== Aasdh Beta-alanine-activating enzyme, Mus musculus [Q80WC9] ==

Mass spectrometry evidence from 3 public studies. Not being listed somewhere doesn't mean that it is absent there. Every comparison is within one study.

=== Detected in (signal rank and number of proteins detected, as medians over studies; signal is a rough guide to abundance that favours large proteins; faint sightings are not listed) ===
cardiomyocytes  rank 480 of 910 (1 study)
IMG microglial cells  rank 4600 of 8100 (1 study)

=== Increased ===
GATA-2 -77 enhancer mutant vs wild type — FACS-sorted blood progenitor cells from mice — quantified only in -77 mutant (n=3)